Title: Gallus gallus Histone H1.10 (P08286)

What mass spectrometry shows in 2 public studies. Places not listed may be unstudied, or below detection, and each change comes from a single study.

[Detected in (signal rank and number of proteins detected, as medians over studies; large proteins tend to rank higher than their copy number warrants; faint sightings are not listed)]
DT40 cells [rank 8 of 6100 (1 study)]

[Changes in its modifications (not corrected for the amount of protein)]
S189 phosphorylation (P08286): chicken embryos (blastoderm); cold storage at 16 °C for 1 day vs fresh: 3.5-fold lower (n=3)
S189 phosphorylation (P08286): chicken embryos (blastoderm); diapause (cold storage at 16 °C for about a week) vs fresh: 4.2-fold lower (n=3)
S189 phosphorylation (P08286): chicken embryos (blastoderm); 4 h incubation at 37.8 °C vs diapause: 2.7-fold higher (n=3)